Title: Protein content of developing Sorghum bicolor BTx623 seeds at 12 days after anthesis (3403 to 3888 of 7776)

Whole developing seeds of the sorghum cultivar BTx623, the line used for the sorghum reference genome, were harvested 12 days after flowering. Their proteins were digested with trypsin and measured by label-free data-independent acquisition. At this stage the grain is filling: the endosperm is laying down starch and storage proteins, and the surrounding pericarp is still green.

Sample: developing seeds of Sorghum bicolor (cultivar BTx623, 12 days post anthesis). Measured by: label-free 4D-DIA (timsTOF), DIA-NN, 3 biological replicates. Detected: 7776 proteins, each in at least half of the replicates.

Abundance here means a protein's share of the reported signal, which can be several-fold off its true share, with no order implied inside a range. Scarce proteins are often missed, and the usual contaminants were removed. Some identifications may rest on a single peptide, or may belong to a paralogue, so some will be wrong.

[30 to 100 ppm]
- GATA Glutamyl-tRNA(Gln) amidotransferase subunit A, chloroplastic/mitochondrial
- MCM7 DNA replication licensing factor MCM7
- MED17 Mediator of RNA polymerase II transcription subunit 17
- MED4 Mediator of RNA polymerase II transcription subunit 4
- MOCS3 Adenylyltransferase and sulfurtransferase MOCS3
- nit cyanoalanine nitrilase
- rps2 Small ribosomal subunit protein uS2c
- rps4 Small ribosomal subunit protein uS4c
- rps8 Small ribosomal subunit protein uS8c
- Sb0012s021070 Ras-related protein Rab11D
- SbCPR1 NADPH--cytochrome P450 reductase
- SORBI_3001G005800 ATP-dependent DNA helicase 2 subunit KU80
- SORBI_3001G015200 S1 motif domain-containing protein
- SORBI_3001G019300 Dipeptidylpeptidase IV N-terminal domain-containing protein
- SORBI_3001G024000 PUM-HD domain-containing protein
- SORBI_3001G025600 Nascent polypeptide-associated complex subunit alpha-like UBA domain-containing protein
- SORBI_3001G030600 Glycosyltransferase
- SORBI_3001G031100 Dolichol-phosphate mannosyltransferase subunit 1
- SORBI_3001G032200 Major facilitator superfamily (MFS) profile domain-containing protein
- SORBI_3001G039700 Transcription elongation factor
- SORBI_3001G040300 Sphingomyelin synthase-like domain-containing protein
- SORBI_3001G041800 Mg-protoporphyrin IX chelatase
- SORBI_3001G043400 Uncharacterized protein
- SORBI_3001G043800 Protein phosphatase
- SORBI_3001G048766 Mitochondrial pyruvate carrier
- SORBI_3001G050900 procollagen-proline 4-dioxygenase
- SORBI_3001G057200 Pyruvate kinase
- SORBI_3001G061900 glucan endo-1,3-beta-D-glucosidase
- SORBI_3001G065000 Trafficking protein particle complex subunit 8
- SORBI_3001G071600 GYF domain-containing protein
- SORBI_3001G077900 BOS complex subunit TMEM147
- SORBI_3001G083200 Eukaryotic translation initiation factor 5A
- SORBI_3001G086200 COBRA-like protein
- SORBI_3001G093900 DUF3700 domain-containing protein
- SORBI_3001G097900 Vacuolar protein sorting-associated protein 51 homolog
- SORBI_3001G102200 Uncharacterized protein
- SORBI_3001G103900 Uncharacterized protein
- SORBI_3001G117300 Hyccin
- SORBI_3001G117500 H15 domain-containing protein
- SORBI_3001G120500 Amidase domain-containing protein
- SORBI_3001G124300 Uncharacterized protein
- SORBI_3001G136500 Uncharacterized protein
- SORBI_3001G142200 glucan endo-1,3-beta-D-glucosidase
- SORBI_3001G152000 Elongation factor-like 1
- SORBI_3001G157500 KxDL domain-containing protein
- SORBI_3001G163400 Exocyst complex component Sec3 PIP2-binding N-terminal domain-containing protein
- SORBI_3001G167900 NADP-dependent oxidoreductase domain-containing protein
- SORBI_3001G178300 DNA helicase
- SORBI_3001G186401 DUF1618 domain-containing protein
- SORBI_3001G191700 Virilizer N-terminal domain-containing protein
- SORBI_3001G200900 Bifunctional inhibitor/plant lipid transfer protein/seed storage helical domain-containing protein
- SORBI_3001G216400 Flotillin-like
- SORBI_3001G219900 Exportin-4
- SORBI_3001G227400 Uncharacterized protein
- SORBI_3001G240500 NAD(P)H dehydrogenase (quinone)
- SORBI_3001G243200 Acireductone dioxygenase
- SORBI_3001G254300 Uncharacterized protein
- SORBI_3001G255800 Uncharacterized protein
- SORBI_3001G263600 Ubiquitin carboxyl-terminal hydrolase
- SORBI_3001G279900 non-specific serine/threonine protein kinase
- SORBI_3001G284200 CS domain-containing protein
- SORBI_3001G290000 3-hydroxyisobutyryl-CoA hydrolase
- SORBI_3001G296400 Palmitoyl-protein thioesterase 1
- SORBI_3001G298900 Agenet domain-containing protein
- SORBI_3001G305900 AIG1-type G domain-containing protein
- SORBI_3001G306900 Uncharacterized protein
- SORBI_3001G315500 PPPDE domain-containing protein
- SORBI_3001G328100 Peroxidase
- SORBI_3001G330000 AB hydrolase-1 domain-containing protein
- SORBI_3001G339100 Glucose-6-phosphate 1-dehydrogenase
- SORBI_3001G344400 beta-ketoacyl-[acyl-carrier-protein] synthase I
- SORBI_3001G356600 K Homology domain-containing protein
- SORBI_3001G357300 plant cystathionine gamma-synthase
- SORBI_3001G368500 Large ribosomal subunit protein uL6c
- SORBI_3001G385400 Guanine nucleotide exchange factor SPIKE 1
- SORBI_3001G395100 RNA helicase
- SORBI_3001G408400 Phosphatidic acid phosphatase type 2/haloperoxidase domain-containing protein
- SORBI_3001G417600 ADF-H domain-containing protein
- SORBI_3001G427000 Large ribosomal subunit protein uL4c
- SORBI_3001G427100 Peroxisomal nicotinamide adenine dinucleotide carrier
- SORBI_3001G428400 Matrin-type domain-containing protein
- SORBI_3001G434900 serine C-palmitoyltransferase
- SORBI_3001G450800 alpha,alpha-trehalose-phosphate synthase (UDP-forming)
- SORBI_3001G451800 Protein kinase domain-containing protein
- SORBI_3001G452900 glucan endo-1,3-beta-D-glucosidase
- SORBI_3001G453600 Beta-hexosaminidase
- SORBI_3001G462900 Large ribosomal subunit protein mL43
- SORBI_3001G471900 C2 domain-containing protein
- SORBI_3001G479200 NAD-dependent epimerase/dehydratase domain-containing protein
- SORBI_3001G487100 RRM domain-containing protein
- SORBI_3001G488100 Peptidase S59 domain-containing protein
- SORBI_3001G490500 Conserved oligomeric Golgi complex subunit 4
- SORBI_3001G498600 HRDC domain-containing protein
- SORBI_3001G519900 Uncharacterized protein
- SORBI_3001G524100 DET1- and DDB1-associated protein 1 domain-containing protein
- SORBI_3001G528100 Peroxidase
- SORBI_3001G542300 2-phosphoglycerate kinase
- SORBI_3001G543900 Plasma membrane ATPase
- SORBI_3001G544400 Oleosin
- SORBI_3002G002500 THH1/TOM1/TOM3 domain-containing protein
- SORBI_3002G038300 RRM domain-containing protein
- SORBI_3002G043500 Aldehyde oxidase
- SORBI_3002G047700 non-specific serine/threonine protein kinase
- SORBI_3002G051200 PHD finger-like domain-containing protein 5A
- SORBI_3002G052900 pantetheine-phosphate adenylyltransferase
- SORBI_3002G058300 BAH-PHD domain-containing protein
- SORBI_3002G066800 tRNA ligase phosphodiesterase domain-containing protein
- SORBI_3002G073800 V-type proton ATPase subunit G
- SORBI_3002G076500 protein-serine/threonine phosphatase
- SORBI_3002G078100 PROP1-like PPR domain-containing protein
- SORBI_3002G088600 Glucose-1-phosphate adenylyltransferase
- SORBI_3002G107400 FAD-binding PCMH-type domain-containing protein
- SORBI_3002G126800 Tetratricopeptide repeat protein 27 homolog
- SORBI_3002G134001 Histidine-containing phosphotransfer protein
- SORBI_3002G151600 ENT domain-containing protein
- SORBI_3002G160700 Uncharacterized protein
- SORBI_3002G172700 glucose-6-phosphate 1-epimerase
- SORBI_3002G177400 MHD1 domain-containing protein
- SORBI_3002G189600 J domain-containing protein
- SORBI_3002G192200 PCI domain-containing protein
- SORBI_3002G214400 ethanolamine kinase
- SORBI_3002G217500 Uncharacterized protein
- SORBI_3002G224800 Alpha/beta hydrolase fold-3 domain-containing protein
- SORBI_3002G228500 Alpha/beta hydrolase fold-3 domain-containing protein
- SORBI_3002G229900 J domain-containing protein
- SORBI_3002G242200 WPP domain-interacting protein 2
- SORBI_3002G248900 Uncharacterized protein
- SORBI_3002G252100 MBD domain-containing protein
- SORBI_3002G253900 O-fucosyltransferase family protein
- SORBI_3002G257300 Ribulose-phosphate 3-epimerase
- SORBI_3002G259800 BAR domain-containing protein
- SORBI_3002G261600 Uncharacterized protein
- SORBI_3002G264300 Reticulon-like protein
- SORBI_3002G271600 Ras-related protein RABA3
- SORBI_3002G282500 Phospholipase D
- SORBI_3002G284200 Uncharacterized protein
- SORBI_3002G286700 LysM domain-containing protein
- SORBI_3002G293100 C2H2-type domain-containing protein
- SORBI_3002G295500 Mediator of RNA polymerase II transcription subunit 8
- SORBI_3002G313900 Potassium transporter
- SORBI_3002G328300 X8 domain-containing protein
- SORBI_3002G332100 DUF538 family protein
- SORBI_3002G332750 Vacuolar proton pump subunit H
- SORBI_3002G336000 PB1 domain-containing protein
- SORBI_3002G341500 PPIase cyclophilin-type domain-containing protein
- SORBI_3002G353000 5-formyltetrahydrofolate cyclo-ligase
- SORBI_3002G353600 Glycoside hydrolase 123 catalytic domain-containing protein
- SORBI_3002G357900 Glycosyltransferase
- SORBI_3002G368600 UDP-arabinopyranose mutase
- SORBI_3002G370900 Peptidase S9 prolyl oligopeptidase catalytic domain-containing protein
- SORBI_3002G372500 Exportin-T
- SORBI_3002G374600 beta-ketoacyl-[acyl-carrier-protein] synthase I
- SORBI_3002G374650 (S)-2-hydroxy-acid oxidase
- SORBI_3002G376300 FYVE-type domain-containing protein
- SORBI_3002G376500 EF-hand domain-containing protein
- SORBI_3002G378300 Uncharacterized protein
- SORBI_3002G379000 Cytochrome c oxidase subunit
- SORBI_3002G387600 Uncharacterized protein
- SORBI_3002G388500 SART-1 family protein
- SORBI_3002G392800 Thymidylate kinase
- SORBI_3002G394800 DM2 domain-containing protein
- SORBI_3002G396500 Uncharacterized protein
- SORBI_3002G398500 Uncharacterized protein
- SORBI_3002G402500 30S ribosomal protein S9
- SORBI_3002G405400 UDP-N-acetylglucosamine--dolichyl-phosphate N-acetylglucosaminephosphotransferase
- SORBI_3002G412700 Probable histone-arginine methyltransferase CARM1
- SORBI_3002G422400 CYTH domain-containing protein
- SORBI_3003G002400 J domain-containing protein
- SORBI_3003G004700 SOUL heme-binding protein
- SORBI_3003G006300 VHS domain-containing protein
- SORBI_3003G018800 Uncharacterized protein
- SORBI_3003G020600 Uncharacterized protein
- SORBI_3003G023000 RRM domain-containing protein
- SORBI_3003G036700 cytokinin dehydrogenase
- SORBI_3003G036900 DUF8003 domain-containing protein
- SORBI_3003G074200 Actin-related protein 5
- SORBI_3003G074700 Uncharacterized protein
- SORBI_3003G081000 Uncharacterized protein
- SORBI_3003G094800 Pectin acetylesterase
- SORBI_3003G101400 Histone deacetylase interacting domain-containing protein
- SORBI_3003G108800 Enolase-phosphatase E1
- SORBI_3003G110400 uridine nucleosidase
- SORBI_3003G113400 Large ribosomal subunit protein uL3m
- SORBI_3003G116700 soluble epoxide hydrolase
- SORBI_3003G125900 DNA gyrase subunit B
- SORBI_3003G127400 BSD domain-containing protein
- SORBI_3003G128300 NEDD8-activating enzyme E1 catalytic subunit
- SORBI_3003G130000 Mitochondrial import receptor subunit TOM40-1
- SORBI_3003G144300 FAM91 N-terminal domain-containing protein
- SORBI_3003G146500 Red chlorophyll catabolite reductase
- SORBI_3003G158700 Exocyst complex component
- SORBI_3003G176900 BAH domain-containing protein
- SORBI_3003G190200 Uncharacterized protein
- SORBI_3003G195900 UDENN domain-containing protein
- SORBI_3003G209200 Serine/threonine-protein phosphatase 2A 55 kDa regulatory subunit B
- SORBI_3003G209600 Uncharacterized protein
- SORBI_3003G219200 Gluconeogenesis factor
- SORBI_3003G220800 RRM domain-containing protein
- SORBI_3003G222700 ATP-dependent RNA helicase
- SORBI_3003G223300 Chitinase domain-containing protein 1
- SORBI_3003G226000 Exopolygalacturonase
- SORBI_3003G229200 Cytochrome P450
- SORBI_3003G230400 50S ribosomal protein L31
- SORBI_3003G236800 Uncharacterized protein
- SORBI_3003G240700 Uncharacterized protein
- SORBI_3003G244600 chitinase
- SORBI_3003G253600 non-specific serine/threonine protein kinase
- SORBI_3003G257000 THAP4-like heme-binding domain-containing protein
- SORBI_3003G258100 Dynamin-type G domain-containing protein
- SORBI_3003G259200 Phosphoribulokinase/uridine kinase domain-containing protein
- SORBI_3003G260000 Uncharacterized protein
- SORBI_3003G264000 Cytidyltransferase-like domain-containing protein
- SORBI_3003G274200 Survival protein SurE-like phosphatase/nucleotidase domain-containing protein
- SORBI_3003G274800 Uncharacterized protein
- SORBI_3003G285800 DC-UbP/UBTD2 N-terminal domain-containing protein
- SORBI_3003G287000 BURP domain-containing protein
- SORBI_3003G293300 Nuclear pore complex protein Nup85
- SORBI_3003G297800 Tr-type G domain-containing protein
- SORBI_3003G303000 Nucleobase-ascorbate transporter 2
- SORBI_3003G304400 Mitochondrial import inner membrane translocase subunit TIM50
- SORBI_3003G307900 BSD domain-containing protein
- SORBI_3003G314700 Conserved oligomeric Golgi complex subunit 1
- SORBI_3003G327200 4-(cytidine 5'-diphospho)-2-C-methyl-D-erythritol kinase
- SORBI_3003G329900 L-2-hydroxyglutarate dehydrogenase, mitochondrial
- SORBI_3003G330800 Bifunctional inhibitor/plant lipid transfer protein/seed storage helical domain-containing protein
- SORBI_3003G342100 NAD-dependent epimerase/dehydratase domain-containing protein
- SORBI_3003G343200 Bacterial surface antigen (D15) domain-containing protein
- SORBI_3003G347300 Rab-GAP TBC domain-containing protein
- SORBI_3003G349000 RuvB-like helicase
- SORBI_3003G353600 PUM-HD domain-containing protein
- SORBI_3003G366500 Trafficking protein particle complex subunit
- SORBI_3003G367451 VAMP-like protein YKT61
- SORBI_3003G375100 SnRK1-interacting protein 1
- SORBI_3003G380600 AB hydrolase-1 domain-containing protein
- SORBI_3003G384300 Enoyl reductase (ER) domain-containing protein
- SORBI_3003G393100 Structural maintenance of chromosomes protein
- SORBI_3003G394200 Uncharacterized protein
- SORBI_3003G395100 Uncharacterized protein
- SORBI_3003G401600 THO complex subunit 2
- SORBI_3003G410700 Exostosin GT47 domain-containing protein
- SORBI_3003G412400 Uncharacterized protein
- SORBI_3003G416500 C2 domain-containing protein
- SORBI_3003G425100 Uncharacterized protein
- SORBI_3003G426800 Essential protein Yae1 N-terminal domain-containing protein
- SORBI_3003G426900 Pyridoxal phosphate homeostasis protein
- SORBI_3003G427100 Uncharacterized protein
- SORBI_3003G434900 RING-type domain-containing protein
- SORBI_3003G437500 t-SNARE coiled-coil homology domain-containing protein
- SORBI_3003G437600 Thioredoxin domain-containing protein
- SORBI_3003G445400 Vacuolar fusion protein MON1 homolog
- SORBI_3004G001300 glycerate dehydrogenase
- SORBI_3004G004400 L-lactate dehydrogenase
- SORBI_3004G006600 JmjC domain-containing protein
- SORBI_3004G006700 Uncharacterized protein
- SORBI_3004G023100 RING-type domain-containing protein
- SORBI_3004G025300 Golgi SNAP receptor complex member 1
- SORBI_3004G027100 ADP-ribosylation factor
- SORBI_3004G033300 DNA polymerase V
- SORBI_3004G036600 Activator of Hsp90 ATPase AHSA1-like N-terminal domain-containing protein
- SORBI_3004G043750 DNA-directed RNA polymerase subunit
- SORBI_3004G048700 Thioredoxin domain-containing protein
- SORBI_3004G049700 C3H1-type domain-containing protein
- SORBI_3004G050300 Uncharacterized protein
- SORBI_3004G051200 BEACH domain-containing protein B
- SORBI_3004G053700 4-hydroxyphenylpyruvate dioxygenase
- SORBI_3004G061400 Calcium-transporting ATPase
- SORBI_3004G063600 Uncharacterized protein
- SORBI_3004G064900 Uncharacterized protein
- SORBI_3004G067100 Uncharacterized protein
- SORBI_3004G071200 Glycosyltransferase
- SORBI_3004G081900 Subtilisin-like protease
- SORBI_3004G083200 TPX2 C-terminal domain-containing protein
- SORBI_3004G085800 Peptidase C14 caspase domain-containing protein
- SORBI_3004G105200 Peroxidase
- SORBI_3004G115350 Uncharacterized protein
- SORBI_3004G130400 Peptidase S9 prolyl oligopeptidase catalytic domain-containing protein
- SORBI_3004G140300 7-dehydrocholesterol reductase
- SORBI_3004G144400 Riboflavin biosynthesis protein PYRR, chloroplastic
- SORBI_3004G150200 Uncharacterized protein
- SORBI_3004G158300 Myb/SANT-like DNA-binding domain-containing protein
- SORBI_3004G164200 HMA domain-containing protein
- SORBI_3004G176400 GPN-loop GTPase 2
- SORBI_3004G177700 AIG1-type G domain-containing protein
- SORBI_3004G186100 Uncharacterized protein
- SORBI_3004G204500 Protein HHL1, chloroplastic
- SORBI_3004G204900 Glucose-6-phosphate 1-dehydrogenase
- SORBI_3004G224766 Carboxypeptidase
- SORBI_3004G230200 Glycosyltransferase
- SORBI_3004G236200 Uncharacterized protein
- SORBI_3004G237200 HVA22-like protein
- SORBI_3004G243400 Amine oxidase
- SORBI_3004G248600 Mediator complex subunit 23
- SORBI_3004G250300 Peptidase A1 domain-containing protein
- SORBI_3004G253400 Protein TIC 20
- SORBI_3004G256300 RNA polymerase Rpb4/RPC9 core domain-containing protein
- SORBI_3004G256600 K Homology domain-containing protein
- SORBI_3004G260200 Uncharacterized protein
- SORBI_3004G265000 Formate dehydrogenase, mitochondrial
- SORBI_3004G270000 Coatomer subunit delta
- SORBI_3004G279800 Nucleoporin protein Ndc1-Nup
- SORBI_3004G283000 C3H1-type domain-containing protein
- SORBI_3004G288100 Transmembrane protein 208
- SORBI_3004G291500 Bifunctional inhibitor/plant lipid transfer protein/seed storage helical domain-containing protein
- SORBI_3004G297500 Enoyl-CoA hydratase
- SORBI_3004G298900 Uncharacterized protein
- SORBI_3004G299850 Cytochrome b5 heme-binding domain-containing protein
- SORBI_3004G300500 Myb-like domain-containing protein
- SORBI_3004G304800 Cytochrome b5 heme-binding domain-containing protein
- SORBI_3004G305600 SKI-interacting protein SKIP SNW domain-containing protein
- SORBI_3004G313200 glucan endo-1,3-beta-D-glucosidase
- SORBI_3004G324800 Uncharacterized protein
- SORBI_3004G325200 60S ribosome subunit biogenesis protein NIP7 homolog
- SORBI_3004G335500 Carboxypeptidase
- SORBI_3004G336100 Ribonucleoside-diphosphate reductase
- SORBI_3004G341100 F-box domain-containing protein
- SORBI_3004G342600 Nicotinamide-nucleotide adenylyltransferase
- SORBI_3004G349100 t-SNARE coiled-coil homology domain-containing protein
- SORBI_3004G356300 Pentacotripeptide-repeat region of PRORP domain-containing protein
- SORBI_3005G004100 Bacterial surface antigen (D15) domain-containing protein
- SORBI_3005G012400 Uncharacterized protein
- SORBI_3005G022600 Pectinesterase inhibitor domain-containing protein
- SORBI_3005G030300 Protein FLX-like 3
- SORBI_3005G071200 Knottin scorpion toxin-like domain-containing protein
- SORBI_3005G100700 mRNA guanylyltransferase
- SORBI_3005G111900 GDT1 family protein
- SORBI_3005G132700 N-acetyltransferase domain-containing protein
- SORBI_3005G143400 Transcription factor CBF/NF-Y/archaeal histone domain-containing protein
- SORBI_3005G164700 H/ACA ribonucleoprotein complex subunit
- SORBI_3005G167800 Uncharacterized protein
- SORBI_3005G172400 Plastid lipid-associated protein/fibrillin conserved domain-containing protein
- SORBI_3005G175000 Theta class glutathione S-transferase
- SORBI_3005G195301 40S ribosomal protein S29
- SORBI_3005G199200 Nuclear pore complex protein
- SORBI_3005G199400 Glutathione synthetase
- SORBI_3005G206700 Uncharacterized protein
- SORBI_3005G211200 TMEM205-like domain-containing protein
- SORBI_3005G223000 Knottin scorpion toxin-like domain-containing protein
- SORBI_3006G016200 Uncharacterized protein
- SORBI_3006G017000 Uncharacterized protein
- SORBI_3006G032200 HMA domain-containing protein
- SORBI_3006G059500 Uncharacterized protein
- SORBI_3006G059900 adenylate dimethylallyltransferase (ADP/ATP-dependent)
- SORBI_3006G069300 Carbonic anhydrase
- SORBI_3006G079900 COP9 signalosome complex subunit 8
- SORBI_3006G081200 Phosphatidylinositol-specific phospholipase C X domain-containing protein
- SORBI_3006G097000 Peptidase A1 domain-containing protein
- SORBI_3006G100332 Pterin-binding domain-containing protein
- SORBI_3006G119700 Phosphatidylinositol-specific phospholipase C X domain-containing protein
- SORBI_3006G119800 Plant intracellular Ras-group-related LRR protein 3
- SORBI_3006G123300 peptide-methionine (S)-S-oxide reductase
- SORBI_3006G130300 phosphoglycolate phosphatase
- SORBI_3006G131000 RBR-type E3 ubiquitin transferase
- SORBI_3006G133800 Myb-like domain-containing protein
- SORBI_3006G137300 Uncharacterized protein
- SORBI_3006G138000 Uncharacterized protein
- SORBI_3006G140600 TOG domain-containing protein
- SORBI_3006G145200 Uncharacterized protein
- SORBI_3006G156000 Ferredoxin thioredoxin reductase alpha chain domain-containing protein
- SORBI_3006G158700 Short-chain dehydrogenase/reductase
- SORBI_3006G163000 SH3 domain-containing protein
- SORBI_3006G165000 RRM domain-containing protein
- SORBI_3006G185100 RanBD1 domain-containing protein
- SORBI_3006G186400 VLRF1 domain-containing protein
- SORBI_3006G192500 non-specific serine/threonine protein kinase
- SORBI_3006G200000 RRM domain-containing protein
- SORBI_3006G201400 Seed specific protein Bn15D1B
- SORBI_3006G201500 60S ribosomal protein L12
- SORBI_3006G201800 Phospholipid scramblase
- SORBI_3006G213700 2,4-dienoyl-CoA reductase [(3E)-enoyl-CoA-producing]
- SORBI_3006G221000 starch synthase
- SORBI_3006G226100 Thioredoxin domain-containing protein
- SORBI_3006G231266 Uncharacterized protein
- SORBI_3006G232500 Aspergillus nuclease S1
- SORBI_3006G235500 shikimate kinase
- SORBI_3006G251000 non-specific serine/threonine protein kinase
- SORBI_3006G251600 S1 motif domain-containing protein
- SORBI_3006G267800 Anaphase-promoting complex subunit 4 WD40 domain-containing protein
- SORBI_3006G268200 NADPH-protochlorophyllide oxidoreductase
- SORBI_3006G269800 RNA polymerase II transcription factor B subunit 2
- SORBI_3007G000800 Protein odr-4 homolog
- SORBI_3007G028200 Glycosyltransferase
- SORBI_3007G029100 N-acetyl-D-glucosamine kinase
- SORBI_3007G032500 Uncharacterized protein
- SORBI_3007G043000 Factor of DNA methylation 1-5/IDN2 domain-containing protein
- SORBI_3007G046200 Paf1 complex protein
- SORBI_3007G047700 NAC domain-containing protein
- SORBI_3007G073900 SET domain-containing protein
- SORBI_3007G076000 Probable cinnamyl alcohol dehydrogenase
- SORBI_3007G088900 MHD domain-containing protein
- SORBI_3007G091000 Thioredoxin domain-containing protein
- SORBI_3007G095200 AAA+ ATPase domain-containing protein
- SORBI_3007G095500 Uncharacterized protein
- SORBI_3007G105900 Core domain-containing protein
- SORBI_3007G111300 Transmembrane 9 superfamily member
- SORBI_3007G120500 Uncharacterized protein
- SORBI_3007G142500 EF-hand domain-containing protein
- SORBI_3007G161000 Structural maintenance of chromosomes protein
- SORBI_3007G168600 Vesicle-associated membrane protein 727
- SORBI_3007G170400 Chalcone synthase
- SORBI_3007G172300 NADH dehydrogenase [ubiquinone] iron-sulfur protein 5
- SORBI_3007G172400 Peroxisomal ATPase PEX1
- SORBI_3007G186000 biotin synthase
- SORBI_3007G200600 C2H2-type domain-containing protein
- SORBI_3007G202600 PUM-HD domain-containing protein
- SORBI_3007G207500 Uncharacterized protein
- SORBI_3007G217000 Uncharacterized protein
- SORBI_3008G015200 Brick3
- SORBI_3008G030100 Chalcone-flavonone isomerase family protein
- SORBI_3008G046600 BZIP domain-containing protein
- SORBI_3008G055500 protein-tyrosine-phosphatase
- SORBI_3008G068000 DNA-directed RNA polymerases I and III subunit RPAC2
- SORBI_3008G083000 C2H2-type domain-containing protein
- SORBI_3008G092300 C3H1-type domain-containing protein
- SORBI_3008G099800 Uncharacterized protein
- SORBI_3008G106800 NmrA-like domain-containing protein
- SORBI_3008G118300 Uncharacterized protein
- SORBI_3008G124800 Trafficking protein particle complex subunit 11 domain-containing protein
- SORBI_3008G132800 Uncharacterized protein
- SORBI_3008G135300 Osmotin-like protein
- SORBI_3008G138600 Uncharacterized protein
- SORBI_3008G144900 CSC1-like protein HYP1
- SORBI_3008G156700 Phosphoribulokinase/uridine kinase domain-containing protein
- SORBI_3008G183700 Haloacid dehalogenase-like hydrolase domain-containing protein
- SORBI_3008G189300 E2 ubiquitin-conjugating enzyme
- SORBI_3009G050100 RRM domain-containing protein
- SORBI_3009G054700 LisH domain-containing protein
- SORBI_3009G055600 Protein kinase domain-containing protein
- SORBI_3009G061900 Leucine-rich repeat-containing N-terminal plant-type domain-containing protein
- SORBI_3009G066200 Cell wall hydroxyproline-rich glycoprotein
- SORBI_3009G086100 Peroxidase
- SORBI_3009G091850 Uncharacterized protein
- SORBI_3009G104500 Em protein
- SORBI_3009G109200 Serine/threonine-protein kinase TOR
- SORBI_3009G109600 Uncharacterized protein
- SORBI_3009G112600 UDP-glucuronate decarboxylase
- SORBI_3009G126300 RING-type E3 ubiquitin transferase
- SORBI_3009G126900 Peroxisomal adenine nucleotide carrier 1
- SORBI_3009G127800 DUF632 domain-containing protein
- SORBI_3009G133400 Uncharacterized protein
- SORBI_3009G135800 CUE domain-containing protein
- SORBI_3009G138800 Suppressor of forked domain-containing protein
- SORBI_3009G154700 Ferredoxin
- SORBI_3009G167100 Rab-GAP TBC domain-containing protein
- SORBI_3009G171100 PRA1 family protein
- SORBI_3009G187300 Uncharacterized protein
- SORBI_3009G187400 SHSP domain-containing protein
- SORBI_3009G193500 carnosine N-methyltransferase
- SORBI_3009G212100 DUF4005 domain-containing protein
- SORBI_3009G224000 Sulfhydryl oxidase
- SORBI_3009G224700 Histone chaperone ASF1A
- SORBI_3009G243100 Peroxisomal membrane protein PEX14
- SORBI_3009G244800 [RNA-polymerase]-subunit kinase
- SORBI_3009G245800 GBF-interacting protein 1 N-terminal domain-containing protein
- SORBI_3009G251500 Structural maintenance of chromosomes protein
- SORBI_3010G004100 Protein transport protein sec16
- SORBI_3010G013300 Vacuolar membrane protease
- SORBI_3010G017000 RRM domain-containing protein
- SORBI_3010G037300 mitogen-activated protein kinase kinase
- SORBI_3010G050200 Fe2OG dioxygenase domain-containing protein
- SORBI_3010G054300 Metaxin
- SORBI_3010G065300 Uncharacterized protein
- SORBI_3010G069100 Uncharacterized protein
- SORBI_3010G073200 Nucleolar GTP-binding protein 1
- SORBI_3010G078900 Transcription elongation factor SPT5
- SORBI_3010G079700 Fe2OG dioxygenase domain-containing protein
- SORBI_3010G084000 Peptidase S9 prolyl oligopeptidase catalytic domain-containing protein
- SORBI_3010G086200 GRAM domain-containing protein
- SORBI_3010G095700 Defective in cullin neddylation protein
- SORBI_3010G105200 Chromatin structure-remodeling complex protein SYD
- SORBI_3010G116900 Glycosyltransferase
- SORBI_3010G130000 Vta1/callose synthase N-terminal domain-containing protein
- SORBI_3010G135000 Thioredoxin reductase
- SORBI_3010G147600 Reticulon-like protein
- SORBI_3010G161525 Large ribosomal subunit protein uL1c
- SORBI_3010G173800 Beta-galactosidase
- SORBI_3010G174700 Transcriptional elongation regulator MINIYO
- SORBI_3010G184100 Uncharacterized protein
- SORBI_3010G185500 D-aminoacyl-tRNA deacylase
- SORBI_3010G208000 50S ribosomal protein L35
- SORBI_3010G221200 Neurochondrin
- SORBI_3010G230000 L-ascorbate oxidase
- SORBI_3010G230600 Heat shock 70 kDa protein 16
- SORBI_3010G232500 Peroxidase
- SORBI_3010G233800 KOW domain-containing protein
- SORBI_3010G255000 Cell wall hydroxyproline-rich glycoprotein
- SORBI_3K041900 COP1-interacting protein 7